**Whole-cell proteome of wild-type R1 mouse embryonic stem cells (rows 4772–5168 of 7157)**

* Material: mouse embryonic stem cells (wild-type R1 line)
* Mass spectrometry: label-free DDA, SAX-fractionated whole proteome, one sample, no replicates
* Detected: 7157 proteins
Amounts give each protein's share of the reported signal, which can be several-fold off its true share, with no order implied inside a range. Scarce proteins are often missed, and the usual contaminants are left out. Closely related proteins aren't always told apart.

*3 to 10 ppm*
Gene name	Description
1810030O07Rik	Uncharacterized protein CXorf38 homolog
Abhd17b	Alpha/beta hydrolase domain-containing protein 17B
Abtb1	Ankyrin repeat and BTB/POZ domain-containing protein 1
Acbd6	Acyl-CoA-binding domain-containing protein 6
Acd	Adrenocortical dysplasia protein
Adarb1	Double-stranded RNA-specific editase 1
Ado	2-aminoethanethiol dioxygenase
Ago1	Protein argonaute-1
Agrn	Agrin
Akap13	A-kinase anchor protein 13
Alg11	GDP-Man:Man(3)GlcNAc(2)-PP-Dol alpha-1,2-mannosyltransferase
Alg6	Dolichyl pyrophosphate Man9GlcNAc2 alpha-1,3-glucosyltransferase
Amd1/Amd2	S-adenosylmethionine decarboxylase proenzyme 1
Ammecr1	Nuclear protein AMMECR1
Anapc15	Anaphase-promoting complex subunit 15
Anks1a	Ankyrin repeat and SAM domain-containing protein 1A
Ankzf1	tRNA endonuclease ANKZF1
Ap1m2	AP-1 complex subunit mu-2
Ap3s1	AP-3 complex subunit sigma-1
Arfgef1	Brefeldin A-inhibited guanine nucleotide-exchange protein 1
Arfrp1	ADP-ribosylation factor-related protein 1
Arhgap21	Rho GTPase-activating protein 21
Arid3a	AT-rich interactive domain-containing protein 3A
Arsa	Arylsulfatase A
Asb6	Ankyrin repeat and SOCS box protein 6
Atg101	Autophagy-related protein 101
Atg13	Autophagy-related protein 13
B4galnt3	Beta-1,4-N-acetylgalactosaminyltransferase 3
Bak1	Bcl-2 homologous antagonist/killer
Banp	Protein BANP
Becn1	Beclin-1
Bltp3b	Bridge-like lipid transfer protein family member 3B
Bnip1	Vesicle transport protein SEC20
Brd1	Bromodomain-containing protein 1
Calb2	Calretinin
Camk1	Calcium/calmodulin-dependent protein kinase type 1
Camk2b	Calcium/calmodulin-dependent protein kinase type II subunit beta
Carhsp1	Calcium-regulated heat stable protein 1
Casp2	Caspase-2
Ccdc91	Coiled-coil domain-containing protein 91
Ccm2	Cerebral cavernous malformations protein 2 homolog
Cdipt	CDP-diacylglycerol--inositol 3-phosphatidyltransferase
Cdk18	Cyclin-dependent kinase 18
Cdkn2aipnl	CDKN2AIP N-terminal-like protein
Cdr2	Cerebellar degeneration-related protein 2
Cenpt	Centromere protein T
Cenpu	Centromere protein U
Cep44	Centrosomal protein of 44 kDa
Cfap119	Cilia- and flagella-associated protein 119
Cfap418	Cilia- and flagella-associated protein 418
Chmp6	Charged multivesicular body protein 6
Ciao2a	Cytosolic iron-sulfur assembly component 2A
Clcn3	H(+)/Cl(-) exchange transporter 3
Cln8	Protein CLN8
Cnih1	Protein cornichon homolog 1
Commd6	COMM domain-containing protein 6
Coq7	NADPH-dependent 3-demethoxyubiquinone 3-hydroxylase, mitochondrial
Creb1	Cyclic AMP-responsive element-binding protein 1
Cripto	Teratocarcinoma-derived growth factor
Ctbs	Di-N-acetylchitobiase
Cux1	Homeobox protein cut-like 1
Cyfip2	Cytoplasmic FMR1-interacting protein 2
Dalrd3	DALR anticodon-binding domain-containing protein 3
Dcaf11	DDB1- and CUL4-associated factor 11
Dcaf4	DDB1- and CUL4-associated factor 4
Ddx28	Probable ATP-dependent RNA helicase DDX28
Decr2	Peroxisomal 2,4-dienoyl-CoA reductase [(3E)-enoyl-CoA-producing]
Depdc1b	DEP domain-containing protein 1B
Derl1	Derlin-1
Dffa	DNA fragmentation factor subunit alpha
Dgka	Diacylglycerol kinase alpha
Dgkh	Diacylglycerol kinase eta
Dhx57	Putative ATP-dependent RNA helicase DHX57
Diaph2	Protein diaphanous homolog 2
Dipk2a	Divergent protein kinase domain 2A
Dmac2l	ATP synthase subunit s, mitochondrial
Dmrt1	Doublesex- and mab-3-related transcription factor 1
Dnajb5	DnaJ homolog subfamily B member 5
Dnajc6	Auxilin
Dop1b	Protein DOP1B
Dph1	2-(3-amino-3-carboxypropyl)histidine synthase subunit 1
Dync2i2	Cytoplasmic dynein 2 intermediate chain 2
Eif1b	Eukaryotic translation initiation factor 1b
Eif4ebp2	Eukaryotic translation initiation factor 4E-binding protein 2
Emsy	BRCA2-interacting transcriptional repressor EMSY
Epc2	Enhancer of polycomb homolog 2
Ephb3	Ephrin type-B receptor 3
Epn2	Epsin-2
Epop	Elongin BC and Polycomb repressive complex 2-associated protein
Ercc5	DNA excision repair protein ERCC-5
Ergic3	Endoplasmic reticulum-Golgi intermediate compartment protein 3
Erlec1	Endoplasmic reticulum lectin 1
Esrp1	Epithelial splicing regulatory protein 1
Etv5	ETS translocation variant 5
Evi5	Ecotropic viral integration site 5 protein
Exo1	Exonuclease 1
Exog	Nuclease EXOG, mitochondrial
Ezh1	Histone-lysine N-methyltransferase EZH1
Fam118b	Protein FAM118B
Fam83d	Protein FAM83D
Fbh1	F-box DNA helicase 1
Fmc1	Protein FMC1 homolog
Foxk2	Forkhead box protein K2
Gabpb1	GA-binding protein subunit beta-1
Gcc1	GRIP and coiled-coil domain-containing protein 1
Ggps1	Geranylgeranyl pyrophosphate synthase
Glce	D-glucuronyl C5-epimerase
Gli2	Zinc finger protein GLI2
Gm14399	Predicted gene 14399
Gm20441	glutathione transferase
Gmds	GDP-mannose 4,6 dehydratase
Gnai1	Guanine nucleotide-binding protein G(i) subunit alpha-1
Gne	Bifunctional UDP-N-acetylglucosamine 2-epimerase/N-acetylmannosamine kinase
Gng2	Guanine nucleotide-binding protein G(I)/G(S)/G(O) subunit gamma-2
Gng3	Guanine nucleotide-binding protein G(I)/G(S)/G(O) subunit gamma-3
Golga7	Golgin subfamily A member 7
Golph3l	Golgi phosphoprotein 3-like
Grpel2	GrpE protein homolog 2, mitochondrial
Gstm5	Glutathione S-transferase Mu 5
Gtf2h3	General transcription factor IIH subunit 3
Gusb	Beta-glucuronidase
H1-6	Histone H1t
Hap1	Huntingtin-associated protein 1
Hemk2	Methyltransferase HEMK2
Hip1	Huntingtin-interacting protein 1
Hip1r	Huntingtin-interacting protein 1-related protein
Hmg20b	SWI/SNF-related matrix-associated actin-dependent regulator of chromatin subfamily E member 1-related
Hsdl1	Inactive hydroxysteroid dehydrogenase-like protein 1
Hspa13	Heat shock 70 kDa protein 13
Hus1	Checkpoint protein HUS1
Ift56	Intraflagellar transport protein 56
Ift80	Intraflagellar transport protein 80 homolog
Inf2	Inverted formin-2
Ing2	Inhibitor of growth protein 2
Ing3	Inhibitor of growth protein 3
Inpp5a	Inositol polyphosphate-5-phosphatase A
Isca2	Iron-sulfur cluster assembly 2 homolog, mitochondrial
Itfg2	KICSTOR complex protein ITFG2
Itgav	Integrin alpha-V
Itgb3bp	Centromere protein R
Kctd3	BTB/POZ domain-containing protein KCTD3
Khdc4	KH homology domain-containing protein 4
Kif18a	Kinesin-like protein KIF18A
Kifap3	Kinesin-associated protein 3
Klf5	Krueppel-like factor 5
Klhl7	Kelch-like protein 7
Krit1	Krev interaction trapped protein 1
Krt8	Keratin, type II cytoskeletal 8
L2hgdh	L-2-hydroxyglutarate dehydrogenase, mitochondrial
Lamp2	Lysosome-associated membrane glycoprotein 2
Lcmt2	tRNA wybutosine-synthesizing protein 4
Ldlrap1	Low density lipoprotein receptor adapter protein 1
Lin37	Protein lin-37 homolog
Lipt2	Octanoyl-[acyl-carrier-protein]:protein N-octanoyltransferase LIPT2, mitochondrial
Lmo7	LIM domain only 7
Lpcat4	Lysophospholipid acyltransferase LPCAT4
Lpin1	Phosphatidate phosphatase LPIN1
Lrrc15	Leucine-rich repeat-containing protein 15
Lrrfip1	Leucine-rich repeat flightless-interacting protein 1
Lrrfip2	Leucine-rich repeat flightless-interacting protein 2
Lsm10	U7 snRNA-associated Sm-like protein LSm10
Lsm11	U7 snRNA-associated Sm-like protein LSm11
Maco1	Macoilin
Maged2	Melanoma-associated antigen D1
Magi1	Membrane-associated guanylate kinase, WW and PDZ domain-containing protein 1
Magt1	Dolichyl-diphosphooligosaccharide--protein glycosyltransferase subunit MAGT1
Malsu1	Mitochondrial assembly of ribosomal large subunit protein 1
Map3k3	Mitogen-activated protein kinase kinase kinase 3
Map4k3	Mitogen-activated protein kinase kinase kinase kinase 3
Map7d2	MAP7 domain-containing protein 2
Mapda	N6-Methyl-AMP deaminase
Mapk8ip3	C-Jun-amino-terminal kinase-interacting protein 3
Mapkap1	Target of rapamycin complex 2 subunit MAPKAP1
Mapkapk5	MAP kinase-activated protein kinase 5
Marcks	Myristoylated alanine-rich C-kinase substrate
Mcee	Methylmalonyl-CoA epimerase, mitochondrial
Mdk	Midkine
Meak7	MTOR-associated protein MEAK7
Med29	Mediator of RNA polymerase II transcription subunit 29
Med31	Mediator of RNA polymerase II transcription subunit 31
Mettl18	Histidine protein methyltransferase 1 homolog
Mettl4	N(6)-adenine-specific methyltransferase METTL4
Mgst3	Glutathione S-transferase 3, mitochondrial
Mier2	Mesoderm induction early response protein 2
Mif4gd	MIF4G domain-containing protein
Misp3	MISP family member 3
Mlst8	Target of rapamycin complex subunit LST8
Mme	Neprilysin
Mmgt1	ER membrane protein complex subunit 5
Mob2	MOB kinase activator 2
Mob3a	MOB kinase activator 3A
Mocs2	Molybdopterin synthase catalytic subunit
Mpc2	Mitochondrial pyruvate carrier 2
Mpv17	Mitochondrial inner membrane protein Mpv17
Mroh1	Maestro heat-like repeat-containing protein family member 1
Mrpl2	Large ribosomal subunit protein uL2m
Mrpl32	Large ribosomal subunit protein bL32m
Mrpl48	Large ribosomal subunit protein mL48
Mrpl51	Large ribosomal subunit protein mL51
Mrpl55	Large ribosomal subunit protein mL55
Mrps18a	Large ribosomal subunit protein mL66
mt-Nd2	NADH-ubiquinone oxidoreductase chain 2
Mtch1	Mitochondrial carrier homolog 1
Mtg1	Mitochondrial ribosome-associated GTPase 1
Mtnd5	NADH-ubiquinone oxidoreductase chain 5
Mtrf1	Peptide chain release factor 1, mitochondrial
Mysm1	Deubiquitinase MYSM1
N4bp3	NEDD4-binding protein 3
Nadk	NAD kinase
Nbeal1	Neurobeachin like 1
Net1	Neuroepithelial cell-transforming gene 1 protein
Niban1	Protein Niban 1
Nkiras2	NF-kappa-B inhibitor-interacting Ras-like protein 2
Nol12	Nucleolar protein 12
Nr5a2	Nuclear receptor subfamily 5 group A member 2
Nsd2	Histone-lysine N-methyltransferase NSD2
Nudt19	Acyl-coenzyme A diphosphatase NUDT19
Obsl1	Obscurin-like protein 1
Ocrl	Inositol polyphosphate 5-phosphatase OCRL
Odr4	Protein odr-4 homolog
Opa3	Optic atrophy 3 protein homolog
Otulin	Ubiquitin thioesterase otulin
Pacsin1	Protein kinase C and casein kinase substrate in neurons protein 1
Pacsin3	Protein kinase C and casein kinase II substrate protein 3
Pafah2	Platelet-activating factor acetylhydrolase 2, cytoplasmic
Pals1	Protein PALS1
Pan3	PAN2-PAN3 deadenylation complex subunit Pan3
Pars2	Probable proline--tRNA ligase, mitochondrial
Patz1	POZ (BTB) and AT hook-containing zinc finger 1
Pcbp4	Poly(rC)-binding protein 4
Pdpr	Pyruvate dehydrogenase phosphatase regulatory subunit, mitochondrial
Pdrg1	p53 and DNA damage-regulated protein 1
Pdxp	Chronophin
Pex1	Peroxisomal ATPase PEX1
Pex7	Peroxisomal targeting signal 2 receptor
Pggt1b	Geranylgeranyl transferase type-1 subunit beta
Phactr4	Phosphatase and actin regulator 4
Phf10	PHD finger protein 10
Phf20	PHD finger protein 20
Pigg	Phosphatidylinositol glycan anchor biosynthesis, class G
Pigk	GPI-anchor transamidase
Pinx1	PIN2/TERF1-interacting telomerase inhibitor 1
Pitpnc1	Cytoplasmic phosphatidylinositol transfer protein 1
Plekha2	Pleckstrin homology domain-containing family A member 2
Plekha8	Pleckstrin homology domain-containing family A member 8
Plp2	Proteolipid protein 2
Pltp	Phospholipid transfer protein
Pmm2	Phosphomannomutase 2
Pnpla2	Patatin-like phospholipase domain-containing protein 2
Podxl	Podocalyxin
Pop7	Ribonuclease P protein subunit p20
Ppp1r12c	Protein phosphatase 1 regulatory subunit 12C
Prdm10	PR domain zinc finger protein 10
Prdm15	PR domain zinc finger protein 15
Prxl2b	Prostamide/prostaglandin F synthase
Ptcd1	Pentatricopeptide repeat-containing protein 1, mitochondrial
Ptms	Ptms protein
Ptprk	Receptor-type tyrosine-protein phosphatase kappa
Purb	Transcriptional regulator protein Pur-beta
Pus3	tRNA pseudouridine(38/39) synthase
Q91WD4	UPF0415 protein C7orf25 homolog
R3hcc1	R3H and coiled-coil domain-containing protein 1
R3hdm4	R3H domain-containing protein 4
Rab27a	Ras-related protein Rab-27A
Rabep2	Rab GTPase-binding effector protein 2
Rap2c	Ras-related protein Rap-2c
Rasal2	RAS protein activator like 2
Rb1cc1	RB1-inducible coiled-coil protein 1
Rchy1	RING finger and CHY zinc finger domain-containing protein 1
Rere	Arginine-glutamic acid dipeptide repeats protein
Rigi	Antiviral innate immune response receptor RIG-I
Ripk1	Receptor-interacting serine/threonine-protein kinase 1
Rmnd5a	E3 ubiquitin-protein ligase RMND5A
Rnf14	E3 ubiquitin-protein ligase RNF14
Rnf213	E3 ubiquitin-protein ligase RNF213
Rpp25	Ribonuclease P protein subunit p25
Rraga	Ras-related GTP-binding protein A
Rreb1	Ras-responsive element-binding protein 1
Rsbn1l	Round spermatid basic protein 1-like
Rufy3	Protein RUFY3
Scaf1	Splicing factor, arginine/serine-rich 19
Scaf4	SR-related and CTD-associated factor 4
Scnm1	Sodium channel modifier 1
Sdhd	Succinate dehydrogenase [ubiquinone] cytochrome b small subunit, mitochondrial
Sec11c	Signal peptidase complex catalytic subunit SEC11C
Sec24d	SEC24 homolog D, COPII coat complex component
Selenoh	Selenoprotein H
Serpinb9b	R86
Sfxn2	Sideroflexin-2
Sh3bp4	SH3 domain-binding protein 4
Six4	Homeobox protein SIX4
Slbp	Histone RNA hairpin-binding protein
Slc25a10	Mitochondrial dicarboxylate carrier
Slc25a22	Mitochondrial glutamate carrier 1
Slc9a1	Sodium/hydrogen exchanger 1
Slfn9	Schlafen family member 9
Smug1	Single-strand selective monofunctional uracil DNA glycosylase
Snapc3	snRNA-activating protein complex subunit 3
Snx10	Sorting nexin-10
Sord	Sorbitol dehydrogenase
Sox15	Transcription factor SOX-15
Sparc	SPARC
Spdl1	Protein Spindly
Spindoc	Spindlin interactor and repressor of chromatin-binding protein
Ssna1	Microtubule nucleation factor SSNA1
Stk10	Serine/threonine-protein kinase 10
Stk11	Serine/threonine-protein kinase STK11
Stk26	Serine/threonine-protein kinase 26
Stk31	Serine/threonine-protein kinase 31
Ston2	Stonin-2
Stx16	Syntaxin-16
Stx18	Syntaxin-18
Stx6	Syntaxin-6
Sumo3	Small ubiquitin-related modifier 3
Suv39h2	Histone-lysine N-methyltransferase SUV39H2
Syap1	Synapse-associated protein 1
Tada1	Transcriptional adapter 1
Taf1a	TATA box-binding protein-associated factor RNA polymerase I subunit A
Taf1b	TATA box-binding protein-associated factor RNA polymerase I subunit B
Taf1c	TATA box-binding protein-associated factor RNA polymerase I subunit C
Tatdn1	Deoxyribonuclease TATDN1
Tbc1d25	TBC1 domain family member 25
Tbc1d7	TBC1 domain family member 7
Tbpl1	TATA box-binding protein-like 1
Tdrd3	Tudor domain-containing protein 3
Tenm3	Teneurin-3
Tfe3	Transcription factor E3
Thap11	THAP domain-containing protein 11
Thap12	52 kDa repressor of the inhibitor of the protein kinase
Thy1	Thy-1 membrane glycoprotein
Ticrr	Treslin
Tjap1	Tight junction-associated protein 1
Tmco6	Transmembrane and coiled-coil domain-containing protein 6
Tmem120a	Transmembrane protein 120A
Tmem131	Transmembrane protein 131
Tmem161b	Transmembrane protein 161B
Tmem167a	Protein kish-A
Tmem39a	Transmembrane protein 39A
Tmem9	Proton-transporting V-type ATPase complex assembly regulator TMEM9
Tnip1	TNFAIP3-interacting protein 1
Tnrc6c	Trinucleotide repeat-containing gene 6C protein
Tomm6	Mitochondrial import receptor subunit TOM6 homolog
Tor1a	Torsin-1A
Tor3a	Torsin-3A
Tpm1	Tropomyosin alpha-1 chain
Tprg1l	Tumor protein p63-regulated gene 1-like protein
Trio	Triple functional domain protein
Trip6	Thyroid receptor-interacting protein 6
Trpc4ap	Short transient receptor potential channel 4-associated protein
Trub2	Pseudouridylate synthase TRUB2, mitochondrial
Tspan6	Tetraspanin-6
Tsr2	Pre-rRNA-processing protein TSR2 homolog
Tti2	TELO2-interacting protein 2
Tubgcp6	Gamma-tubulin complex component 6
Tusc3	Dolichyl-diphosphooligosaccharide--protein glycosyltransferase subunit TUSC3
Ube2j2	Ubiquitin-conjugating enzyme E2 J2
Uimc1	BRCA1-A complex subunit RAP80
Unc119	Protein unc-119 homolog A
Uqcc5	Ubiquinol-cytochrome c reductase complex assembly factor 5
Usp1	Ubiquitin carboxyl-terminal hydrolase 1
Uxs1	UDP-glucuronic acid decarboxylase 1
Vangl2	Vang-like protein 2
Vps26c	Vacuolar protein sorting-associated protein 26C
Vps37a	Vacuolar protein sorting-associated protein 37A
Vrk2	Serine/threonine-protein kinase VRK2
Washc3	WASH complex subunit 3
Wdr35	WD repeat-containing protein 35
Wdr41	WD repeat-containing protein 41
Wdr83	WD repeat domain-containing protein 83
Wee1	Wee1-like protein kinase
Wipf2	WAS/WASL-interacting protein family member 2
Wnk3	Serine/threonine-protein kinase WNK3
Wrap53	Telomerase Cajal body protein 1
Zbed6	Zinc finger BED domain-containing protein 6
Zbtb21	Zinc finger and BTB domain containing 21
Zc3h10	Zinc finger CCCH domain-containing protein 10
Zc3h7a	C3H1-type domain-containing protein
Zcchc9	Zinc finger CCHC domain-containing protein 9
Zdhhc13	Palmitoyltransferase ZDHHC13
Zfp1005	Zinc finger protein 1005
Zfp459	Zinc finger protein 459
Zfp808	Predicted gene, EG630579
Zfp930	Zinc finger protein 930
Zfp997	Uncharacterized protein
Zfp998	Zinc finger protein 998
Zfx	Zinc finger X-chromosomal protein
Zfyve1	Zinc finger FYVE domain-containing protein 1
Zfyve21	Zinc finger FYVE domain-containing protein 21
Zic3	Zinc finger protein ZIC 3
Zmat3	Zinc finger matrin-type protein 3
Znf131	Zinc finger protein 131
Znf24	Zinc finger protein 24
Znf428	Zinc finger protein 428
Znf609	Zinc finger protein 609
Znrf2	E3 ubiquitin-protein ligase ZNRF2
Zrsr2	U2 small nuclear ribonucleoprotein auxiliary factor 35 kDa subunit-related protein 2
Zyx	Zyxin